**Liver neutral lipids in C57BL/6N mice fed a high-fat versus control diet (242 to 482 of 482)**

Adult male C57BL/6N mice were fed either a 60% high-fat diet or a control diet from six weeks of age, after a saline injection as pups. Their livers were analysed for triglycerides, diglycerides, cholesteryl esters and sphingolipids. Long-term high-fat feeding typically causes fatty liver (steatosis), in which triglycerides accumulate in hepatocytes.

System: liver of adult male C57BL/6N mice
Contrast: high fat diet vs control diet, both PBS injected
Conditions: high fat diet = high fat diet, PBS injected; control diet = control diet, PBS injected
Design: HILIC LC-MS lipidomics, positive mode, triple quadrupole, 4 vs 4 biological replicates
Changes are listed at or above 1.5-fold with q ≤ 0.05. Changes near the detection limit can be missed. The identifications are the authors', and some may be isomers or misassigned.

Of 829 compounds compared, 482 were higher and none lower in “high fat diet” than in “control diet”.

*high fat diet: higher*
compound	factor	consistent_replicates
TG 22:2_38:7	6.8-fold	4/4
TG 18:0_42:7	6.8-fold	4/4
TG 16:1_40:2	6.7-fold	4/4
TG 22:4_34:0	6.7-fold	3/3
TG 22:5_38:8	6.7-fold	4/4
TG 22:4_42:6	6.7-fold	4/4
TG 22:5_42:8	6.7-fold	4/4
TG 20:2_38:3	6.6-fold	4/4
TG 16:1_38:5	6.6-fold	4/4
TG 18:2_36:1	6.6-fold	4/4
TG 16:0_38:7	6.6-fold	4/4
TG 18:1_38:7	6.6-fold	4/4
TG 20:3_38:8	6.6-fold	4/4
TG 16:0_40:8	6.6-fold	4/4
TG 20:3_40:2	6.5-fold	4/4
TG 20:4_42:10	6.5-fold	4/4
TG 16:0_34:2	6.5-fold	4/4
TG 20:3_42:8	6.5-fold	4/4
TG 16:1_38:4	6.5-fold	4/4
TG 18:2_40:4	6.5-fold	4/4
TG 22:6_34:2	6.5-fold	4/4
TG 22:5_40:8	6.5-fold	4/4
TG 18:1_42:7	6.4-fold	4/4
TG 22:4_40:8	6.4-fold	4/4
TG 22:2_38:3	6.4-fold	4/4
TG 22:6_42:8	6.4-fold	4/4
TG 20:2_38:4	6.4-fold	4/4
TG 16:0_38:8	6.3-fold	4/4
TG 18:1_34:2	6.3-fold	4/4
TG 18:0_38:8	6.3-fold	4/4
TG 20:5_40:7	6.3-fold	4/4
TG 22:6_42:9	6.2-fold	4/4
TG 20:4_40:4	6.2-fold	4/4
TG 18:1_38:3	6.2-fold	4/4
TG 18:0_44:11	6.2-fold	4/4
TG 16:1_38:6	6.2-fold	4/4
TG 18:2_40:5	6.2-fold	4/4
TG 22:2_38:2	6.1-fold	4/4
TG 22:4_40:9	6.1-fold	4/4
TG 18:1_44:4	6.1-fold	4/4
TG 16:0_36:3	6.1-fold	4/4
TG 18:2_44:10	6.1-fold	4/4
TG 20:3_42:9	6.1-fold	4/4
TG 16:0_40:10	6-fold	4/4
TG 18:3_40:5	6-fold	4/4
TG 18:2_32:0	6-fold	4/4
TG 22:5_34:4	6-fold	4/4
TG 16:0_40:3	6-fold	4/4
TG 44:12_22:5	6-fold	4/4
TG 20:2_34:2	6-fold	4/4
TG 20:5_38:5	6-fold	4/4
TG 22:5_34:3	6-fold	4/4
TG 20:2_38:8	6-fold	4/4
TG 20:5_38:2	6-fold	4/4
TG 16:1_40:10	5.9-fold	4/4
TG 20:4_40:2	5.9-fold	4/4
TG 16:1_42:9	5.9-fold	4/4
TG 16:1_40:9	5.9-fold	4/4
TG 20:5_36:2	5.9-fold	4/4
TG 20:3_38:7	5.8-fold	4/4
TG 20:4_38:4	5.8-fold	4/4
TG 16:0_42:8	5.7-fold	4/4
TG 16:0_40:9	5.7-fold	4/4
TG 16:1_38:3	5.7-fold	4/4
TG 20:4_38:7	5.7-fold	4/4
TG 20:3_32:1	5.7-fold	4/4
TG 18:2_42:5	5.6-fold	4/4
TG 22:2_34:2	5.6-fold	4/4
TG 20:3_44:8	5.6-fold	4/4
TG 18:2_34:1	5.6-fold	4/4
TG 16:1_40:3	5.6-fold	4/4
TG 22:6_38:8	5.6-fold	4/4
TG 22:5_42:7	5.6-fold	4/4
TG 22:6_36:6	5.5-fold	4/4
TG 16:1_42:7	5.5-fold	4/4
TG 20:5_32:1	5.4-fold	4/4
TG 16:1_38:7	5.4-fold	4/4
TG 20:2_32:1	5.4-fold	4/4
TG 18:0_34:3	5.4-fold	4/4
TG 20:5_38:4	5.4-fold	4/4
TG 18:3_40:4	5.3-fold	4/4
TG 20:5_42:4	5.3-fold	3/3
TG 22:6_42:10	5.3-fold	4/4
TG 18:2_40:2	5.2-fold	4/4
TG 22:2_32:0	5.2-fold	4/4
TG 20:2_42:9	5.2-fold	4/4
TG 22:4_40:4	5.2-fold	4/4
TG 16:1_32:0	5.2-fold	4/4
TG 18:2_38:6	5.2-fold	4/4
TG 22:4_32:2	5.2-fold	4/4
TG 22:5_36:3	5.2-fold	4/4
TG 18:2_40:10	5.2-fold	4/4
TG 18:3_38:6	5.2-fold	4/4
TG 22:6_44:7	5.1-fold	4/4
TG 16:0_32:1	5.1-fold	4/4
TG 22:5_40:9	5.1-fold	4/4
DG 16:0_18:1	5.1-fold	4/4
TG 18:1_44:7	5.1-fold	4/4
TG 18:0_36:4	5.1-fold	4/4
TG 16:1_40:8	5.1-fold	4/4
TG 18:2_38:4	5.1-fold	4/4
TG 18:1_42:8	5-fold	4/4
TG 22:4_38:8	5-fold	4/4
TG 18:0_32:2	5-fold	4/4
TG 22:2_36:3	5-fold	4/4
TG 16:1_34:2	5-fold	4/4
TG 16:1_44:9	5-fold	4/4
TG 20:3_42:10	5-fold	4/4
TG 18:0_44:7	4.9-fold	4/4
TG 20:3_36:3	4.9-fold	4/4
TG 22:5_32:2	4.9-fold	4/4
TG 16:1_36:3	4.9-fold	4/4
TG 22:2_38:5	4.9-fold	4/4
TG 20:5_42:10	4.9-fold	4/4
TG 16:1_38:8	4.9-fold	4/4
DG 16:1_22:5	4.9-fold	4/4
TG 18:1_36:3	4.9-fold	4/4
TG 22:6_36:4	4.9-fold	4/4
TG 18:2_38:8	4.8-fold	4/4
TG 20:3_40:8	4.8-fold	4/4
TG 20:4_36:3	4.8-fold	4/4
TG 20:2_42:7	4.8-fold	4/4
TG 20:3_34:3	4.8-fold	4/4
TG 20:3_36:6	4.8-fold	4/4
TG 18:2_44:4	4.7-fold	3/3
TG 20:4_34:3	4.7-fold	4/4
TG 22:6_40:8	4.7-fold	4/4
TG 16:1_42:6	4.7-fold	4/4
TG 18:2_38:2	4.7-fold	4/4
TG 18:3_34:1	4.7-fold	4/4
TG 18:0_36:5	4.7-fold	4/4
TG 18:0_42:4	4.7-fold	4/4
TG 20:5_42:6	4.7-fold	4/4
TG 20:5_38:7	4.7-fold	4/4
TG 20:3_44:7	4.6-fold	3/3
TG 18:3_36:1	4.6-fold	4/4
TG 22:4_36:6	4.6-fold	4/4
TG 18:2_40:6	4.6-fold	4/4
TG 18:1_40:8	4.6-fold	4/4
TG 18:2_42:10	4.6-fold	4/4
TG 18:2_38:5	4.6-fold	4/4
DG 14:1_18:3	4.6-fold	4/4
TG 20:2_36:3	4.6-fold	4/4
TG 22:6_36:3	4.6-fold	4/4
TG 18:2_36:2	4.6-fold	4/4
TG 22:5_36:4	4.5-fold	4/4
DG 16:0_22:6	4.5-fold	4/4
TG 20:4_40:8	4.5-fold	4/4
TG 22:6_32:2	4.4-fold	4/4
TG 22:6_34:3	4.4-fold	4/4
TG 20:3_44:11	4.4-fold	4/4
TG 18:1_32:2	4.4-fold	4/4
TG 18:3_32:0	4.4-fold	4/4
TG 22:2_32:2	4.4-fold	4/4
TG 20:5_40:6	4.4-fold	4/4
TG 18:2_40:7	4.4-fold	4/4
TG 20:4_32:2	4.4-fold	4/4
TG 18:2_42:7	4.4-fold	4/4
TG 20:5_38:8	4.4-fold	4/4
TG 22:2_36:6	4.4-fold	4/4
TG 18:1_34:3	4.4-fold	4/4
TG 22:2_32:1	4.4-fold	4/4
TG 18:3_40:3	4.3-fold	4/4
TG 20:3_32:2	4.3-fold	4/4
TG 20:5_34:2	4.3-fold	4/4
TG 18:2_38:3	4.3-fold	4/4
TG 18:1_40:9	4.3-fold	4/4
TG 18:0_40:10	4.3-fold	4/4
TG 18:0_36:6	4.2-fold	4/4
TG 18:3_40:6	4.2-fold	4/4
TG 16:1_42:8	4.2-fold	4/4
TG 20:2_34:4	4.2-fold	4/4
TG 20:2_34:3	4.1-fold	4/4
TG 18:3_38:5	4.1-fold	4/4
TG 20:5_38:3	4.1-fold	4/4
TG 16:1_32:1	4.1-fold	4/4
TG 22:4_36:4	4.1-fold	4/4
TG 22:4_34:4	4.1-fold	4/4
TG 18:2_40:3	4.1-fold	4/4
TG 18:2_38:7	4-fold	4/4
DG 14:1_20:3	4-fold	4/4
TG 18:3_36:6	4-fold	4/4
TG 18:2_44:9	4-fold	4/4
TG 18:0_34:4	4-fold	4/4
TG 18:2_42:6	4-fold	4/4
TG 16:0_34:3	4-fold	4/4
TG 20:3_34:4	3.9-fold	4/4
TG 20:2_40:8	3.9-fold	4/4
TG 18:3_40:10	3.9-fold	4/4
DG 14:1_20:4	3.9-fold	4/4
TG 22:5_36:6	3.9-fold	4/4
TG 18:2_42:9	3.8-fold	4/4
TG 18:3_38:2	3.8-fold	4/4
TG 18:3_38:4	3.8-fold	4/4
TG 20:2_32:2	3.8-fold	4/4
TG 20:3_36:4	3.8-fold	4/4
TG 18:2_34:2	3.8-fold	4/4
TG 18:3_38:3	3.8-fold	4/4
TG 22:6_34:4	3.8-fold	4/4
DG 14:1_18:0	3.8-fold	3/3
TG 22:6_36:5	3.8-fold	4/4
TG 16:0_36:6	3.7-fold	4/4
TG 20:4_34:4	3.7-fold	4/4
TG 20:4_36:6	3.7-fold	4/4
TG 16:0_32:2	3.7-fold	4/4
TG 20:5_40:9	3.6-fold	4/4
TG 18:2_32:1	3.6-fold	4/4
TG 20:5_32:2	3.6-fold	4/4
TG 18:3_44:6	3.6-fold	4/4
TG 20:5_36:3	3.6-fold	4/4
TG 16:0_36:4	3.6-fold	4/4
TG 18:1_36:4	3.5-fold	4/4
TG 18:3_38:8	3.5-fold	4/4
TG 18:2_42:4	3.5-fold	4/4
TG 18:3_38:7	3.5-fold	4/4
TG 22:5_36:5	3.4-fold	4/4
TG 18:1_36:6	3.4-fold	4/4
TG 20:4_36:4	3.4-fold	4/4
TG 22:4_36:5	3.4-fold	4/4
TG 20:5_44:9	3.4-fold	4/4
TG 18:3_34:2	3.3-fold	4/4
CE 20:4	3.3-fold	4/4
DG 18:0_20:3	3.2-fold	4/4
CE 22:6	3.2-fold	4/4
TG 20:2_36:4	3.2-fold	4/4
DG 20:0_22:6	3.2-fold	4/4
TG 20:5_34:3	3.1-fold	4/4
CE 16:1	3.1-fold	4/4
TG 18:1_36:5	3.1-fold	4/4
TG 20:2_36:6	3-fold	4/4
TG 18:3_32:1	3-fold	4/4
TG 16:1_36:4	3-fold	4/4
TG 18:3_36:2	3-fold	4/4
TG 18:1_34:4	3-fold	4/4
TG 16:1_34:3	3-fold	4/4
DG 20:0_22:0	3-fold	4/4
TG 18:3_42:7	3-fold	4/4
TG 18:2_44:7	2.8-fold	4/4
TG 18:2_32:2	2.8-fold	4/4
TG 16:0_36:5	2.8-fold	4/4
TG 18:3_40:9	2.4-fold	4/4